## ACLA-3 ATP-citrate synthase alpha chain protein 3, Arabidopsis thaliana

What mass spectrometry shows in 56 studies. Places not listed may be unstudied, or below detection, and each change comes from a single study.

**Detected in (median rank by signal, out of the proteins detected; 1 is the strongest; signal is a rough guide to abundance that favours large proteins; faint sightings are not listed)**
* leaf epidermis (Arabidopsis thaliana with Fusarium graminearum) [#400 of 3600 (1 study)]
* leaf epidermis [#440 of 3700 (1 study)]
* seed [#500 of 4400 (2 studies, 400 to 600)]
* whole plant [#770 of 4600 (5 studies, 460 to 3200)]
* rosette [#580 of 2500 (5 studies, 490 to 2600)]
* dry seed [#630 of 2800 (1 study)]
* shoot [#880 of 4400 (5 studies, 700 to 2600)]
* leaf [#960 of 2700 (12 studies, middle half 780 to 1400)]
* leaf trichomes [#570 of 940 (1 study)]
* root [#1400 of 5700 (6 studies, 410 to 4900)]
* seedling [#1200 of 3800 (18 studies, middle half 890 to 1400)]
* cell suspension culture [#1500 of 4800 (1 study)]
* seedling (Arabidopsis thaliana with Actinacidiphila bryophytorum) [#1100 of 2400 (1 study)]
* seedling (Arabidopsis thaliana with Actinacidiphila cocklensis) [#1100 of 2400 (1 study)]
* cultured cells [#2300 of 3500 (3 studies, 1600 to 3200)]

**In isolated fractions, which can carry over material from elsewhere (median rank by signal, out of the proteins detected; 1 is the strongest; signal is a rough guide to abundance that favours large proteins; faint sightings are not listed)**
* leaf, apoplastic fluid [#310 of 1300 (1 study)]
* seed, monosomes [#970 of 6300 (1 study)]
* seed, polysomes [#920 of 5300 (1 study)]
* hypocotyl, cytosol [#780 of 2900 (1 study)]
* cell suspension culture, soluble fraction [#1600 of 6000 (1 study)]

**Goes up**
* rosette leaves of hydroponically grown Arabidopsis thaliana Col-0 plants | simultaneous copper and iron deficiency vs control | 1.6× (n=4)
* whole seedlings of Arabidopsis thaliana Col-0 grown 3 days in the dark | 72 h white light vs 0 h (etiolated) | 2.1× (n=3)
* whole seedlings of Arabidopsis thaliana Col-0 grown 3 days in the dark | 96 h white light vs 0 h (etiolated) | 1.5× (n=3)
* whole Arabidopsis thaliana plants | var1-1 mutant vs wild type, under cold stress at 12 °C | 1.6× (n=3)
* Arabidopsis thaliana Col-0 plants | nitrogen starvation vs control with nitrogen | 1.6× (n=4)
* Arabidopsis thaliana plants | nitrogen starvation vs control with nitrogen, in atg5 knockout | 1.6× (n=4)
* Arabidopsis thaliana plants | carbon starvation vs control with carbon, in atg7 knockout | 1.6× (n=4)
* Arabidopsis thaliana plants | nitrogen starvation vs control with nitrogen, in atg7 knockout | 1.5× (n=4)
* Arabidopsis thaliana plants | carbon starvation vs control with carbon, in atg8 nine-gene mutant | 1.5× (n=4)

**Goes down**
* seeds of Arabidopsis thaliana accession Cvi-0 vs seeds of Arabidopsis thaliana accession Col-0 | Cvi-0 vs Col-0, imbibed seeds, monosomal fraction | 3.3× (n=3)